Title: Rattus norvegicus rCG_46767 – RCG46767, isoform CRA_b

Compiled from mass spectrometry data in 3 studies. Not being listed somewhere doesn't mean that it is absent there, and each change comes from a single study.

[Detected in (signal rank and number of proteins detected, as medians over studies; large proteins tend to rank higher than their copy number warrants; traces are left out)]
• biotube graft | #67 of 1600 (1 study)
• retina | #33 of 350 (1 study)
• INS-1E cells | #140 of 2500 (1 study)